# Myosin-11 (Myh11) in Mus musculus [O08638]

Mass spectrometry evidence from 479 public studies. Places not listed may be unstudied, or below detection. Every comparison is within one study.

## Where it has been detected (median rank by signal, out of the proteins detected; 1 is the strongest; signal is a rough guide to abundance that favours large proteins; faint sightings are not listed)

cecum; rank 1 of 4200 (1 study)
thoracic aorta; rank 2 of 4400 (2 studies, 1 to 4)
colon; rank 2 of 3300 (12 studies, middle half 1 to 19)
intestinal smooth muscle; rank 2 of 960 (1 study)
distal colon; rank 5 of 6000 (1 study)
colon (Mus musculus with Citrobacter rodentium); rank 6 of 4700 (1 study)
small mesenteric artery; rank 3 of 1100 (1 study)
large intestine; rank 8 of 7300 (1 study)
small intestine; rank 7 of 5200 (3 studies, 5 to 72)
stomach; rank 10 of 7700 (3 studies, 4 to 29)
proximal colon; rank 9 of 5900 (1 study)
superior mesenteric artery; rank 6 of 2400 (1 study)
sublingual gland; rank 8 of 3900 (1 study)
jejunum; rank 9 of 4500 (4 studies, 1 to 26)
aortic root; rank 7 of 2400 (1 study)
intestine; rank 18 of 6000 (4 studies, 1 to 66)
aortic arch; rank 10 of 1700 (3 studies, 1 to 12)
ileum; rank 10 of 1600 (3 studies, 1 to 180)
aorta; rank 16 of 2800 (6 studies, 2 to 91)
middle cerebral artery; rank 10 of 1100 (1 study)
back skin dermis; rank 15 of 1900 (1 study)
carotid artery; rank 6 of 300 (1 study)
intestinal crypt (Paneth cell-enriched); rank 18 of 1000 (1 study)
prostate; rank 32 of 3100 (2 studies, 28 to 36)
submandibular gland; rank 41 of 3900 (1 study)
cecal submucosal edema; rank 31 of 2100 (1 study)
colon epithelium (Mus musculus with Citrobacter rodentium); rank 65 of 6300 (1 study)
glomeruli; rank 85 of 9700 (1 study)
diaphragm; rank 90 of 6100 (1 study)
colon epithelial cells; rank 96 of 6800 (3 studies, 54 to 510)
spleen; rank 100 of 7500 (9 studies, middle half 37 to 400)
colon crypt stem cells; rank 53 of 1600 (1 study)
flexor digitorum brevis muscle; rank 55 of 1700 (1 study)
ovary; rank 130 of 6900 (2 studies, 16 to 240)
intestinal villus; rank 71 of 1000 (1 study)
lung; rank 170 of 5000 (21 studies, middle half 93 to 680)
skeletal muscle endothelial cells; rank 74 of 810 (1 study)
granulosa cells; rank 160 of 3200 (1 study)
thymus; rank 280 of 7900 (2 studies, 180 to 380)
lacrimal gland; rank 120 of 1500 (1 study)
testis; rank 230 of 4800 (8 studies, middle half 150 to 340)
heart endothelial cells; rank 96 of 820 (1 study)
intestinal crypts; rank 210 of 3800 (2 studies, 140 to 290)
ear dermis; rank 160 of 2000 (1 study)
cardiomyocytes; rank 280 of 5500 (3 studies, 150 to 1300)
cytotoxic T cells; rank 300 of 6400 (4 studies, 260 to 4200)
cortical astrocytes; rank 310 of 6500 (1 study)
brain endothelial cells; rank 240 of 3700 (6 studies, 23 to 690)
cortical thymic epithelial cells; rank 210 of 2900 (1 study)
femur; rank 320 of 6200 (1 study)
muscle; rank 190 of 2200 (2 studies, 190 to 200)
1-cell embryo; rank 190 of 2000 (2 studies, 170 to 210)
kidney glomerulus; rank 420 of 8800 (1 study)
plantaris muscle; rank 78 of 300 (1 study)
J774A.1 cells; rank 94 of 430 (1 study)
cerebral microvessels; rank 220 of 2300 (1 study)
kidney (Mus musculus with Mouse kidney parvovirus); rank 220 of 2100 (1 study)
4-cell embryo; rank 200 of 1700 (4 studies, 160 to 500)
gonadal adipose tissue; rank 390 of 6400 (1 study)
pelvis; rank 390 of 6100 (1 study)
2-cell embryo; rank 210 of 1800 (2 studies, 210 to 220)
tendon; rank 270 of 3000 (2 studies, 260 to 280)
8-cell embryo; rank 220 of 1900 (4 studies, 160 to 540)
circle of Willis; rank 320 of 4000 (1 study)
abscess interface (Mus musculus with Staphylococcus aureus); rank 240 of 2200 (1 study)
forearm bone; rank 410 of 6400 (1 study)
metaphase II oocytes; rank 210 of 1600 (1 study)
J774A.1 cells (Mus musculus with Mycobacterium smegmatis); rank 110 of 430 (1 study)
ileum (Mus musculus with Schistosoma mansoni); rank 170 of 1100 (1 study)
intestinal dendritic cells; rank 130 of 580 (1 study)
germinal vesicle oocytes; rank 340 of 3800 (2 studies, 200 to 500)
epididymal white adipose tissue; rank 390 of 4600 (4 studies, 6 to 910)
kidney cortex; rank 240 of 1800 (1 study)
oocytes; rank 260 of 2000 (8 studies, middle half 170 to 640)
C2C12 myotubes; rank 360 of 3700 (2 studies, 80 to 640)
extensor digitorum longus muscle; rank 240 of 1600 (1 study)
late 2-cell embryo; rank 450 of 5200 (2 studies, 430 to 470)
gastric epithelial cells; rank 420 of 4400 (1 study)
medial prefrontal cortex; rank 310 of 2400 (1 study)
MII oocytes; rank 400 of 3800 (4 studies, 220 to 540)
adipose tissue; rank 530 of 6500 (1 study)
glomerulus; rank 430 of 4200 (5 studies, 130 to 850)
seminal vesicle; rank 160 of 560 (1 study)
back skin; rank 410 of 3600 (1 study)
late 1-cell embryo; rank 500 of 5200 (2 studies)
kidney; rank 500 of 5200 (24 studies, middle half 400 to 1100)
subcutaneous white adipose tissue; rank 540 of 5900 (2 studies, 360 to 710)
nucleus pulposus; rank 470 of 4300 (1 study)
heart infarct border zone; rank 390 of 2900 (1 study)
full-grown oocytes; rank 420 of 3200 (2 studies, 170 to 670)
colon tuft cells; rank 220 of 830 (1 study)
brown adipose tissue; rank 510 of 4300 (9 studies, middle half 390 to 640)
pancreas; rank 700 of 7000 (3 studies, 180 to 1100)
muscle-tendon junction; rank 520 of 3400 (1 study)
colonic mucus; rank 350 of 1500 (1 study)
heart; rank 550 of 3400 (29 studies, middle half 280 to 1000)
trachea; rank 340 of 1300 (1 study)
morula; rank 470 of 2400 (4 studies, 220 to 1800)
mammary xenograft tumor (Homo sapiens with Mus musculus); rank 910 of 8100 (1 study)
tenocytes; rank 820 of 6200 (1 study)
visceral adipose tissue; rank 830 of 6300 (2 studies, 330 to 1300)
calvaria; rank 720 of 4600 (1 study)
thalamus; rank 1000 of 8800 (1 study)
skeletal muscle; rank 610 of 3200 (12 studies, middle half 240 to 1100)
sperm; rank 680 of 3800 (2 studies, 540 to 810)
amniotic fluid; rank 260 of 530 (1 study)
lung endothelial cells; rank 340 of 900 (1 study)
intestinal epithelial cells; rank 980 of 7300 (1 study)
spermatocytes; rank 1000 of 7000 (1 study)
soleus muscle; rank 800 of 4200 (5 studies, 220 to 1600)
heart left ventricle; rank 640 of 2500 (6 studies, 20 to 2100)
triceps brachii muscle; rank 560 of 2000 (1 study)
right atrium; rank 940 of 5500 (2 studies, 180 to 1700)
cortical GFP-negative cells; rank 800 of 3900 (2 studies, 690 to 920)
kidney abscess (Mus musculus with Staphylococcus aureus); rank 590 of 2100 (1 study)
left ventricle; rank 900 of 4700 (6 studies, 160 to 2800)
neuroblastoma tumor; rank 1200 of 8200 (2 studies)
forepaw; rank 790 of 3500 (1 study)
gastrocnemius muscle; rank 650 of 2300 (4 studies, 140 to 780)
subcutaneous adipose tissue; rank 1100 of 6200 (2 studies, 850 to 1300)
C2C12 cells; rank 1200 of 7200 (1 study)
brain; rank 1100 of 5800 (31 studies, middle half 500 to 1800)
quadriceps muscle; rank 840 of 3100 (3 studies, 260 to 1100)
spermatogonia; rank 1300 of 7300 (1 study)
cerebral cortex; rank 1200 of 6300 (11 studies, middle half 1000 to 1600)
oocytes and preimplantation embryos; rank 820 of 2600 (1 study)
skin; rank 830 of 2600 (4 studies, 42 to 1400)
Purkinje cells; rank 840 of 2600 (1 study)
glomerular endothelial cells; rank 1100 of 4000 (1 study)
prefrontal cortex; rank 1300 of 6200 (3 studies, 680 to 1300)
striatum; rank 1300 of 6100 (6 studies, 420 to 2300)
right ventricle; rank 1200 of 4800 (4 studies, 330 to 1800)
tibialis anterior muscle; rank 790 of 2000 (3 studies, 620 to 880)
blastocyst; rank 1200 of 4300 (4 studies, 650 to 2000)
microglia; rank 1400 of 6100 (8 studies, middle half 580 to 2000)
olfactory bulb; rank 1300 of 4800 (2 studies, 1100 to 1400)
liver; rank 1400 of 5200 (57 studies, middle half 740 to 2200)
mini-oocytes; rank 1500 of 6000 (1 study)
frontal cortex; rank 1400 of 5400 (2 studies, 1300 to 1600)
mesangial cells; rank 1200 of 3500 (1 study)
pancreatic islets; rank 1800 of 7200 (4 studies, 160 to 2800)
round spermatids; rank 1700 of 6100 (2 studies, 1100 to 2300)
cornea; rank 740 of 1100 (1 study)
cerebellum; rank 1700 of 5700 (8 studies, middle half 1200 to 2500)
cardiac endothelial cells; rank 1000 of 2100 (1 study)
sciatic nerve; rank 1400 of 3900 (2 studies, 1100 to 1700)
ventral mesencephalon; rank 880 of 1500 (1 study)
skeletal muscle fibers; rank 980 of 1800 (1 study)
hippocampus; rank 1500 of 4500 (29 studies, middle half 1000 to 1800)
podocytes; rank 1400 of 3500 (1 study)
pulmonary artery smooth muscle cells; rank 1100 of 2200 (1 study)
embryonic cerebral cortex; rank 1700 of 5300 (1 study)
retina; rank 1700 of 4600 (8 studies, middle half 840 to 3100)
embryonic fibroblasts; rank 2000 of 6400 (15 studies, middle half 1400 to 2600)
gonadal white adipocytes; rank 2200 of 7600 (1 study)
astrocytes; rank 2100 of 6800 (2 studies, 270 to 4000)
kidney tubules; rank 2000 of 6100 (2 studies, 1700 to 2400)
nucleus accumbens; rank 1100 of 1700 (2 studies, 940 to 1300)
small cell lung cancer cells; rank 2100 of 5700 (1 study)
left atrium; rank 2000 of 5300 (2 studies, 300 to 3800)
cardiac outflow tract; rank 2300 of 6200 (1 study)
neural retina; rank 2100 of 5300 (1 study)
cortex; rank 1800 of 3400 (2 studies, 1700 to 1800)
hypothalamus; rank 2500 of 6300 (5 studies, 930 to 3800)
lineage-negative bone marrow cells; rank 2000 of 4000 (1 study)
bone marrow inflammatory monocytes; rank 2700 of 6700 (1 study)
lung tumor; rank 2400 of 5000 (2 studies, 1900 to 2900)
ventral tegmental area; rank 2100 of 3200 (1 study)
LM3 cells; rank 2800 of 5800 (1 study)
Th17 cells; rank 2900 of 6000 (1 study)
cortical neurons; rank 3300 of 7300 (2 studies, 840 to 5700)
activated B cells; rank 3400 of 7800 (2 studies, 1500 to 5200)
midbrain; rank 2700 of 5100 (1 study)
skin fibroblasts; rank 2900 of 5400 (1 study)
hepatocytes; rank 2900 of 5500 (2 studies, 2300 to 3600)
hippocampal graft (Homo sapiens with Mus musculus); rank 3600 of 7600 (1 study)
CD4+ T cells; rank 3500 of 7200 (2 studies, 2900 to 4100)
embryonic stem cells; rank 3000 of 4900 (3 studies, 1100 to 4700)
lung fibroblasts; rank 3600 of 7100 (1 study)
embryo head; rank 4000 of 7400 (1 study)
liver sinusoidal endothelial cells; rank 4100 of 6500 (1 study)
cultured microglia; rank 4400 of 7000 (1 study)

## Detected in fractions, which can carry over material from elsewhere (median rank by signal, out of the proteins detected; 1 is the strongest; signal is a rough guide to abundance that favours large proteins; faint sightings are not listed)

urinary bladder, integral membranes; rank 1 of 1800 (1 study)
testis, 80S ribosomes; rank 6 of 1400 (1 study)
intestine, integral membranes; rank 11 of 1900 (1 study)
small intestine, extracellular vesicles; rank 25 of 900 (1 study)
lung, extracellular vesicles; rank 43 of 2600 (1 study)
heart, decellularized extracellular matrix; rank 80 of 2600 (1 study)
lung, insoluble fraction; rank 98 of 2000 (1 study)
pancreas, extracellular matrix-enriched fraction; rank 94 of 1200 (1 study)
bone marrow, cytoplasm; rank 250 of 7300 (1 study)
bone marrow, membranes; rank 320 of 8900 (1 study)
triceps brachii muscle, myofibrillar fraction; rank 74 of 460 (1 study)
lung, integral membranes; rank 160 of 2200 (1 study)
lung, nuclear extract; rank 310 of 7400 (1 study)
gastrocnemius muscle, soluble fraction; rank 260 of 4300 (1 study)
lung, soluble fraction; rank 170 of 1900 (1 study)
brain and spinal cord, myelin; rank 310 of 4400 (1 study)
mouse embryonic fibroblasts, extracellular vesicles; rank 100 of 380 (1 study)
adipocytes, extracellular vesicles; rank 220 of 1800 (1 study)
tail tendon, high salt/SDS extract; rank 200 of 1100 (1 study)
spinal cord, insoluble fraction; rank 400 of 3800 (1 study)
hippocampus, synaptic membranes; rank 400 of 2900 (1 study)
embryonic fibroblasts, membranes; rank 460 of 3700 (1 study)
tail tendon, soluble fraction; rank 410 of 2600 (1 study)
cultured cancer cell lines, extracellular vesicles; rank 300 of 1400 (1 study)
striatum, synaptosomes; rank 750 of 7800 (1 study)
brown adipose tissue, mitochondria; rank 560 of 4300 (1 study)
kidney, nuclear extract; rank 780 of 7200 (1 study)
heart, membranes; rank 490 of 2700 (1 study)
cerebellum, synaptic membranes; rank 570 of 3000 (1 study)
liver, membranes; rank 430 of 1600 (1 study)
brain, extracellular vesicles; rank 670 of 3700 (1 study)
heart left ventricle, soluble fraction; rank 700 of 3800 (1 study)
embryonic fibroblasts, cytoplasm; rank 510 of 2000 (1 study)
skeletal muscle, insoluble fraction; rank 510 of 1800 (1 study)
primary myoblasts, cytoplasm; rank 750 of 3800 (1 study)
cerebral cortex, synaptoneurosomes; rank 1300 of 8600 (1 study)
gonadal white adipocytes, culture medium; rank 2000 of 6900 (1 study)

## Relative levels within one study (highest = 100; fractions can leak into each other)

germinal vesicle oocytes 100, 8-cell embryo 93, 4-cell embryo 90, 1-cell embryo 90, down to blastocyst 28
kidney 100, brain 33, liver 26
intestinal smooth muscle 100, intestinal crypt (Paneth cell-enriched) 7, intestinal villus 3
lung 100
late 2-cell embryo 100, 4-cell embryo 99, 8-cell embryo 97, MII oocytes 96, down to blastocyst 38
tendon 100, skeletal muscle 49, muscle-tendon junction 48
microglia 100, cultured microglia 7, BV-2 cells 1
kidney 100, liver 56, brain 50
stomach 100, large intestine 68, small intestine 36, spleen 11, down to liver 1

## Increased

methyl beta-cyclodextrin (24 h) vs vehicle — membrane fraction of bone marrow cells from INR leukemic mice cultured ex vivo — 1.6× (n=3)
C. rodentium-attached vs non-attached cells, wild-type infection at 6 dpi — EpCAM+ colonic epithelial cells sorted from distal colon of C57BL/6 mice — 3.5× (n=3)
C. rodentium-attached vs non-attached cells, CRM12 infection at 6 dpi — EpCAM+ colonic epithelial cells sorted from distal colon of C57BL/6 mice — 3× (n=3)
Elp3 knockout vs control, both with 50 nM rapamycin — mouse EPP2 pancreatic cancer cells with doxycycline-induced Cas9 — 1.6× (n=5)
50 nM rapamycin (40 h) vs DMSO in Ctu1 knockout cells — mouse EPP2 pancreatic cancer cells with doxycycline-induced Cas9 — 1.7× (n=5)
50 nM rapamycin (40 h) vs DMSO in Elp3 knockout cells — mouse EPP2 pancreatic cancer cells with doxycycline-induced Cas9 — 1.6× (n=5)
unilateral ureteral obstruction vs sham operation — kidney of adult mice — 5.7× (n=5)
sepsis-associated acute kidney injury vs sepsis without kidney injury, both 24 h after LPS — kidney of adult male C57BL/6 mice — 1.5× (n=6)
postnatal day 5 vs day 2 — oocytes isolated from mouse ovaries — 2.4× (n=6)
postnatal day 10 vs day 5 — oocytes isolated from mouse ovaries — 1.9× (n=6)
postnatal day 15 vs day 10 — oocytes isolated from mouse ovaries — 1.7× (n=6)
beta-cell Vps41 knockout vs floxed control — pancreatic islets of female mice — 2.4× (n=3)
round spermatids vs late diplotene spermatocytes — sorted male germ cells from mouse testis — 3× (n=3)
old vs young — back skin of mice — 1.5× (n=4)
4 weeks vs 1 week of age — spleen of C57BL/6J mice — 1.6× (n=10)
human aromatase overexpression (AROM+) vs wild type — testis of 11-month-old male mice — 1.9× (n=3)

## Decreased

obese vs lean mice, ultracentrifugation-isolated AdEVs — adipocyte-derived extracellular vesicles from epididymal white adipose tissue of male C57BL/6J mice, isolated by ultracentrifugation — 2.8× (n=4)
high-fat diet vs normal chow diet — aorta arch of adult male Ldlr-/- mice — 1.9× (n=5)
angiotensin II infusion vs saline — aorta segments of adult male Apoe-/- mice — 1.9× (n=48)
angiotensin II infusion vs saline — aorta segments of adult male Ldlr-/- mice — 2× (n=48)
high-fat diet vs regular chow diet, 6 months — aorta of Ldlr-deficient mice — 2.4× (n=4)
smooth muscle Srf knockout vs Cre-negative control — whole aorta of Srf-floxed mice treated with tamoxifen — 1.7× (n=6)
LmnaG609G/G609G progeria (Mmp13+/+) vs wild type — aortic arch of 10-week-old mice (formalin-fixed, paraffin-embedded) — 1.8× (n=5)
anti-CD40 (40 h) vs naive — B cells purified from lymph nodes of adult C57BL/6 mice — 3.1× (n=3)
anti-CD40 + IL-4 (40 h) vs naive — B cells purified from lymph nodes of adult C57BL/6 mice — 3.5× (n=3)
anti-IgM + anti-CD40 (40 h) vs naive — B cells purified from lymph nodes of adult C57BL/6 mice — 3.1× (n=3)
anti-IgM + anti-CD40 + IL-4 (40 h) vs naive — B cells purified from lymph nodes of adult C57BL/6 mice — 3.6× (n=3)
anti-IgM + IL-4 (40 h) vs naive — B cells purified from lymph nodes of adult C57BL/6 mice — 5× (n=3)
blastocyst vs full-grown oocyte — blastocysts from C57BL/6J female x PWK/PhJ male mice, cultured in vitro from 8-cell embryos vs full-grown oocytes of C57BL/6J female mice — 28× (n=2)
4 weeks vs 1 week of age — brain of C57BL/6J mice — 2.8× (n=9)
unstable plaque vs healthy plaque-free artery — carotid artery and aortic vessel segments of ApoE-/- C57BL/6J mice on a high-fat diet after tandem stenosis surgery — 3.3× (n=8)
epithelial Dhps deletion vs floxed control, both infected with Citrobacter rodentium — isolated colonic epithelial cells of mice — 2.4× (n=3)
medium from Atg7 knockout adipocytes vs medium from wild type adipocytes, both on high-fat diet — medium conditioned for 24 h by gonadal white adipose tissue adipocytes from high-fat-diet-fed mice — 2× (n=4)
Ssbp1 knockout vs control — ultrapure mitochondria isolated from hearts of 17-week-old mice — 2.1× (n=5)
wild-type Citrobacter rodentium infection vs uninfected — intestinal epithelial cells isolated from the colon of mice — 1.7× (n=2)
partial hepatectomy vs control — liver of mice — 2.2× (n=7)
LPS vs saline control — lung of adult male C57BL/6 mice — 1.6× (n=3)
day 21 vs day 7 of osteogenic differentiation — matrix vesicles isolated from extracellular matrix of MC3T3-E1 mouse osteoblast cultures — 1.8× (n=3)
4F mini-oocytes (day 21) vs in vivo fully grown oocytes — oocyte-like cells (mini-oocytes) induced in culture from mouse embryonic stem cells vs fully grown oocytes collected from ovaries of mice — 3.3× (n=3)
8F mini-oocytes (day 21) vs in vivo fully grown oocytes — oocyte-like cells (mini-oocytes) induced in culture from mouse embryonic stem cells vs fully grown oocytes collected from ovaries of mice — 4.1× (n=3)
valinomycin with oleic acid vs valinomycin alone — mouse NIH-3T3 fibroblasts — quantified only in Valinomycin (n=3)
zygotene vs leptotene spermatocytes — sorted male germ cells from mouse testis — 1.7× (n=3)
smooth muscle-specific LRP1 knockout vs wild type — superior mesenteric artery of 14-week-old mice — 4.2× (n=4)

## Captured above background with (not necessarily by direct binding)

HDAC6 pull-down in wild-type vs HDAC6 knockout cells, both treated with cytochalasin D — anti-HDAC6 pull-downs from mouse fibroblast cells — 34× (n=3)
GR ChIP vs IgG ChIP, low-fat diet — anti-GR chromatin pull-downs from liver of mice on a low-fat diet vs anti-IgG chromatin pull-downs from liver of mice on a low-fat diet — quantified only in LF GR (n=3)

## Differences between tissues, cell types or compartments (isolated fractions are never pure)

isolated brain endothelial cells vs full brain tissue — Mus musculus — 22× higher (n=4)
crypt region (Paneth cell-enriched) vs villi — laser-capture microdissected regions of mouse small intestine — 2.4× higher (n=3)
crypt region (Paneth cell-enriched) vs smooth muscle — laser-capture microdissected regions of mouse small intestine — 13× lower (n=3)
villi vs crypts, both pair-fed — Mus musculus — 2.1× lower (n=7)
kidney vs brain — Mus musculus — 3× higher (n=2)
kidney vs brain — Mus musculus — 2× higher (n=2)
kidney vs liver, ZT4 — Mus musculus nuclear extract — 12× higher (n=3)
kidney vs liver, ZT7 — Mus musculus nuclear extract — 11× higher (n=3)
kidney vs liver, ZT10 — Mus musculus nuclear extract — 2.4× higher (n=3)
lung vs kidney — Mus musculus — quantified only in lung (n=3)
lung vs liver, ZT7 — Mus musculus nuclear extract — 15× higher (n=3)
lung vs liver, ZT10 — Mus musculus nuclear extract — 18× higher (n=3)
epithelial cell-enriched fraction vs whole jejunum tissue — Mus musculus — 120× lower (n=9)
tendon vs muscle-tendon junction — soleus muscle of mice, dissected into parts — 1.9× higher (n=4)

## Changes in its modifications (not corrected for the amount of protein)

S1954 phosphorylation (O08638): 32 °C vs 37 °C, both in 350 mOsm/l medium — quiescent primary lung fibroblasts from mice, grown to confluence in culture — 1.5× higher (n=2)